SAOUHSC_00057 – M20_dimer domain-containing protein in Staphylococcus aureus

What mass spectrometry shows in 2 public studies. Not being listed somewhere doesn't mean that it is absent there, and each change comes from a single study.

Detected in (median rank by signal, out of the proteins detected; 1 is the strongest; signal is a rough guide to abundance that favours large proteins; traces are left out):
  cultured cells  #980 of 1400 (1 study)

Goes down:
  Staphylococcus aureus USA300 JE2 strains grown in Mueller-Hinton broth | monensin-resistant mutant 1 vs susceptible parent strain | 1.4-fold (n=2)
  Staphylococcus aureus USA300 JE2 strains grown in Mueller-Hinton broth | monensin-resistant mutant 2 vs susceptible parent strain | 6.4-fold (n=2)
  Staphylococcus aureus USA300 JE2 strains grown in Mueller-Hinton broth | monensin-resistant mutant 3 vs susceptible parent strain | 1.4-fold (n=2)
  Staphylococcus aureus USA300 JE2 strains grown in Mueller-Hinton broth | monensin-resistant mutant 4 vs susceptible parent strain | 7.5-fold (n=2)